Cog6 – Conserved oligomeric Golgi complex subunit 6, Mus musculus

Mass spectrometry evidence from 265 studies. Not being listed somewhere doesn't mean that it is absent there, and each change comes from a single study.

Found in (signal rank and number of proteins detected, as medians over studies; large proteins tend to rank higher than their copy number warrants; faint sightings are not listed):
• large intestine	rank 1300 of 7300 (1 study)
• midbrain	rank 1100 of 5100 (1 study)
• subcutaneous adipose tissue	rank 1300 of 6200 (2 studies, 1000 to 1500)
• round spermatids	rank 1300 of 6100 (2 studies, 1200 to 1300)
• kidney glomerulus	rank 1600 of 8800 (1 study)
• γδT17 cells	rank 1300 of 6100 (1 study)
• N9 microglia	rank 1400 of 6300 (1 study)
• spinal cord macrophages	rank 1600 of 8400 (1 study)
• proximal colon	rank 1400 of 5900 (1 study)
• MIN6 cells	rank 1700 of 8300 (1 study)
• mIMCD3 cells	rank 1400 of 5500 (1 study)
• distal colon	rank 1500 of 6000 (1 study)
• cortical astrocytes	rank 1600 of 6500 (1 study)
• gonadal adipose tissue	rank 1600 of 6400 (1 study)
• forebrain excitatory neurons	rank 1300 of 4700 (1 study)
• NSC-34 cells	rank 1600 of 6300 (1 study)
• subcutaneous white adipose tissue	rank 1600 of 6100 (1 study)
• visceral adipose tissue	rank 1700 of 6300 (2 studies, 1600 to 1800)
• bone marrow	rank 1900 of 7600 (2 studies, 1400 to 2300)
• mini-oocytes	rank 1700 of 6000 (1 study)
• muscle stem cells	rank 1900 of 6900 (1 study)
• lung fibroblasts	rank 1900 of 7100 (1 study)
• inhibitory forebrain neurons	rank 1400 of 3800 (1 study)
• testis	rank 1800 of 5900 (7 studies, 1200 to 5700)
• B16-F10 cells	rank 2100 of 7400 (1 study)
• ileum	rank 2000 of 6100 (1 study)
• full-grown oocytes	rank 1600 of 3800 (2 studies, 1100 to 2200)
• sublingual gland	rank 1700 of 3900 (1 study)
• B cells	rank 2300 of 7000 (2 studies, 1600 to 3000)
• pluripotent stem cells	rank 2300 of 7000 (1 study)
• spermatocytes	rank 2300 of 7000 (1 study)
• pancreatic islets	rank 2400 of 7200 (4 studies, 2300 to 2500)
• pancreas	rank 2400 of 7400 (2 studies, 2300 to 2600)
• dorsal root ganglion	rank 2900 of 8800 (2 studies, 2300 to 3400)
• ovary	rank 2500 of 6900 (2 studies, 1700 to 3400)
• striatum	rank 2600 of 7000 (2 studies, 1200 to 4000)
• submandibular gland	rank 1900 of 3900 (1 study)
• brown adipose tissue	rank 2500 of 6300 (2 studies, 1900 to 3000)
• B16 cells	rank 2400 of 5600 (1 study)
• nucleus pulposus	rank 2100 of 4300 (1 study)
• ML-1 cells	rank 2700 of 7000 (1 study)
• stomach	rank 2800 of 7700 (3 studies, 1500 to 3000)
• colon	rank 2900 of 8200 (4 studies, 2600 to 3300)
• hepatocytes	rank 2800 of 7100 (2 studies, 2400 to 3200)
• Paneth cells	rank 2300 of 4600 (1 study)
• glomeruli	rank 3300 of 9700 (1 study)
• Paneth cells (Mus musculus with Salmonella enterica)	rank 2300 of 4600 (1 study)
• Hepa 1-6 cells	rank 3000 of 7800 (1 study)
• spermatogonia	rank 2700 of 5900 (2 studies, 2300 to 3200)
• small intestine epithelium	rank 2500 of 4900 (1 study)
• embryonic fibroblasts	rank 3000 of 6800 (12 studies, middle half 2300 to 3700)
• cortical neurons	rank 2700 of 5500 (5 studies, 1800 to 4800)
• pericytes	rank 2600 of 5000 (1 study)
• lymph node T cells	rank 3100 of 7000 (1 study)
• intestinal epithelial cells	rank 3100 of 7300 (1 study)
• oocytes	rank 2200 of 3700 (3 studies, 1800 to 2400)
• heart	rank 2500 of 4700 (4 studies, 1500 to 2900)
• lung	rank 3300 of 7900 (7 studies, 1600 to 5400)
• colon epithelial cells	rank 3100 of 6800 (3 studies, 2500 to 3700)
• gastric epithelial cells	rank 2500 of 4400 (1 study)
• primary neurons	rank 3600 of 9200 (1 study)
• MII oocytes	rank 2800 of 5200 (2 studies, 2500 to 3000)
• tenocytes	rank 3000 of 6200 (1 study)
• podocytes	rank 3300 of 7400 (1 study)
• left ventricle	rank 2700 of 4800 (3 studies, 2700 to 3000)
• alveolar macrophages	rank 2500 of 4000 (1 study)
• bone marrow-derived macrophages	rank 3100 of 6200 (7 studies, 1800 to 4100)
• small intestine	rank 3000 of 6000 (2 studies, 3000 to 3100)
• late 1-cell embryo	rank 2900 of 5200 (2 studies, 2500 to 3300)
• peritoneal macrophages	rank 3300 of 6800 (1 study)
• spleen	rank 3600 of 8200 (6 studies, 1700 to 5200)
• sperm	rank 2700 of 4600 (2 studies, 2300 to 3100)
• NIH-3T3 cells	rank 3300 of 6800 (2 studies, 2900 to 3800)
• mast cells	rank 3300 of 6600 (1 study)
• embryo head	rank 3500 of 7400 (1 study)
• calvarial osteoblasts	rank 2900 of 4800 (1 study)
• microglia	rank 3500 of 7000 (5 studies, 1800 to 5700)
• liver sinusoidal endothelial cells	rank 3400 of 6500 (1 study)
• soleus muscle	rank 3000 of 5100 (2 studies, 2500 to 3400)
• thalamus	rank 3900 of 8800 (1 study)
• embryonic stem cells	rank 3200 of 5700 (13 studies, middle half 2900 to 3600)
• right ventricle	rank 2900 of 4800 (2 studies, 2800 to 3100)
• intestine	rank 3700 of 7600 (3 studies, 3100 to 4100)
• macrophages	rank 3100 of 5500 (2 studies, 2800 to 3500)
• immortalized bone marrow-derived macrophages	rank 3100 of 5400 (2 studies, 2600 to 3600)
• cortex	rank 3500 of 6700 (1 study)
• late 2-cell embryo	rank 3100 of 5200 (2 studies, 2800 to 3400)
• naive CD4+ T cells	rank 2900 of 4500 (1 study)
• kidney	rank 3500 of 6700 (10 studies, middle half 3200 to 4300)
• somites	rank 3700 of 7500 (1 study)
• RAW264.7 cells	rank 3300 of 5700 (2 studies, 2600 to 3900)
• liver	rank 3400 of 6100 (30 studies, middle half 2900 to 3600)
• cytotoxic T cells	rank 3600 of 6700 (4 studies, 3100 to 3900)
• anterior presomitic mesoderm	rank 3800 of 7500 (1 study)
• cortical neurons (Mus musculus with West Nile virus)	rank 3100 of 4800 (1 study)
• blood progenitor cells	rank 4000 of 8300 (1 study)
• forebrain	rank 3900 of 7600 (1 study)
• spinal cord stem cell cultures	rank 3900 of 7700 (1 study)
• paw skin	rank 3700 of 6900 (2 studies, 3000 to 4500)
• bEnd.3 cells	rank 3300 of 5300 (2 studies, 3200 to 3400)
• Th17 cells	rank 3500 of 6000 (1 study)
• posterior presomitic mesoderm	rank 3900 of 7400 (1 study)
• activated B cells	rank 4100 of 7800 (2 studies, 3900 to 4200)
• immortalized macrophages	rank 3200 of 4900 (1 study)
• retina	rank 3800 of 6700 (4 studies, 2900 to 4600)
• MutuDC cells	rank 3700 of 6400 (1 study)
• preosteoclasts	rank 3500 of 5600 (1 study)
• brain	rank 4000 of 7400 (13 studies, middle half 3800 to 4600)
• adipose tissue	rank 3800 of 6500 (1 study)
• BV-2 cells	rank 4000 of 7100 (2 studies, 3800 to 4100)
• colon epithelium (Mus musculus with Citrobacter rodentium)	rank 3800 of 6300 (1 study)
• heart left ventricle	rank 3400 of 5100 (1 study)
• activated CD4+ T cells	rank 3300 of 4800 (1 study)
• skeletal muscle	rank 4200 of 7500 (2 studies, 3600 to 4700)
• CD8+ T cells	rank 4000 of 6900 (8 studies, middle half 3200 to 4300)
• CD4+ T cells	rank 4100 of 7200 (4 studies, 3300 to 5100)
• fibroblasts	rank 4300 of 7900 (1 study)
• femur	rank 3800 of 6200 (1 study)
• C2C12 cells	rank 3800 of 6100 (2 studies, 2600 to 5000)
• sciatic nerve	rank 4100 of 7100 (2 studies, 3300 to 4900)
• blood myeloid cells	rank 3800 of 6000 (1 study)
• hippocampus	rank 4000 of 6800 (8 studies, middle half 3400 to 4600)
• prefrontal cortex	rank 3900 of 6200 (1 study)
• neocortex	rank 3500 of 5100 (1 study)
• thoracic aorta	rank 4400 of 7900 (1 study)
• E0771 cells	rank 3800 of 6000 (1 study)
• kidney tubules	rank 3900 of 6100 (2 studies, 3800 to 3900)
• LLC cells	rank 3700 of 5500 (1 study)
• Ba/F3 cells	rank 3600 of 5300 (2 studies, 3400 to 3800)
• LM3 cells	rank 3800 of 5800 (1 study)
• skin fibroblasts	rank 3700 of 5400 (1 study)
• J774A.1 cells	rank 3900 of 5900 (1 study)
• lung tumor	rank 3700 of 5500 (1 study)
• T cells	rank 4300 of 7400 (1 study)
• pancreatic epithelial cells	rank 3800 of 5400 (1 study)
• Th2 cells	rank 4300 of 7200 (2 studies, 4200 to 4500)
• cerebral cortex	rank 4400 of 7200 (3 studies, 3000 to 4900)
• BMA3.1A7 cells	rank 3900 of 5500 (1 study)
• neural stem cells	rank 4100 of 6200 (2 studies, 2400 to 5800)
• IMG microglial cells	rank 4600 of 7700 (2 studies, 4500 to 4700)
• cultured microglia	rank 4400 of 7000 (1 study)
• thymus	rank 4700 of 7900 (2 studies, 4600 to 4800)
• forearm bone	rank 4200 of 6400 (1 study)
• diaphragm	rank 4200 of 6100 (1 study)
• hypothalamus	rank 4400 of 6600 (2 studies, 4000 to 4800)
• hepatoma cells	rank 5100 of 8600 (1 study)
• cerebellum	rank 4600 of 7000 (2 studies, 4400 to 4900)
• hematopoietic progenitor cells	rank 4500 of 6600 (1 study)
• pancreatic cancer cells	rank 4900 of 7100 (1 study)
• gonadal white adipocytes	rank 5100 of 7600 (1 study)

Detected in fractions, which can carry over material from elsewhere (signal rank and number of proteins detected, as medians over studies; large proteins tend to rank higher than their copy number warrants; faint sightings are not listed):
• pluripotent stem cells, chromatin	rank 1500 of 5600 (1 study)

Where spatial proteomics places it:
• cytoplasm	liver

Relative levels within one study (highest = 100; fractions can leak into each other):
• large intestine 100, gonadal adipose tissue 82, stomach 80, bone marrow 78, down to small intestine 47
• dorsal root ganglion 100, dorsal spinal cord 42, paw skin 32, sciatic nerve 27

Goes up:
• medium from Atg7 knockout adipocytes vs medium from wild type adipocytes, both on high-fat diet [medium conditioned for 24 h by gonadal white adipose tissue adipocytes from high-fat-diet-fed mice]: 1.6x (n=4)
• Apc/Smad4 intestinal cancer cachexia vs wild-type littermates, females [liver of C57BL/6N-background mice]: 1.7x (n=2)
• high-fat diet vs control diet [subcutaneous white adipose tissue of adult male C57BL/6 mice]: 1.5x (n=6)

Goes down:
• activated vs naive [primary B cells from mouse lymph nodes]: 4x (n=3)
• CD3/CD28 activation for 48 h vs non-stimulated, empty vector [primary CD4+ T cells from mice transduced with an empty vector]: 1.5x (n=4)
• DSS colitis day 80 vs healthy [decellularized extracellular matrix of colon from mice]: 1.7x (n=5)
• wild-type C. rodentium-attached cells (6 dpi) vs uninfected [EpCAM+ colonic epithelial cells sorted from distal colon of C57BL/6 mice]: 1.5x (n=3)
• CRM12 C. rodentium-attached cells (6 dpi) vs uninfected [EpCAM+ colonic epithelial cells sorted from distal colon of C57BL/6 mice]: 1.6x (n=3)
• epiblast-like stem cells (72 h) vs 2iL ground state [mouse E14Tg2a embryonic stem cells]: 1.6x (n=3)
• 2iL to serum/LIF for 3 days vs 2iL [mouse E14Tg2a embryonic stem cells]: 1.6x (n=3)
• 72 h vs 0 h [mouse embryonic stem cell-derived gastruloids]: 1.5x (n=3)
• 48 h vs 0 h [mouse embryonic stem cell-derived gastruloids]: 1.5x (n=3)
• osmotic stress (sucrose 450 mosm/L, 24 h) vs control medium, both Bpgm knockdown [mouse embryonic fibroblast (MEF) cells]: 2.3x (n=5)
• 4F mini-oocytes (day 21) vs in vivo fully grown oocytes [oocyte-like cells (mini-oocytes) induced in culture from mouse embryonic stem cells vs fully grown oocytes collected from ovaries of mice]: 1.7x (n=3)
• NHWD870 (4 mg/kg, 3 weeks) vs untreated [testis of six-week-old male C57 mice]: 1.4x (n=3)

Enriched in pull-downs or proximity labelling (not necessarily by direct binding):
• Anxa1-Cre APEX2 pull-down vs Cre-negative control, Lrrk2 G2019S vehicle [streptavidin pull-downs of APEX2-biotinylated proteins from the substantia nigra pars compacta of adult mice with Anxa1-Cre-targeted dopamine neurons]: quantified only in G2019S vehicle (n=3)

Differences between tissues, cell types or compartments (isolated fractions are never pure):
• dorsal spinal cord vs dorsal root ganglia [Mus musculus]: 2.3x lower (n=6)
• Lgr5-high cells vs Lgr5-low cells [Mus musculus]: 2.3x lower (n=12)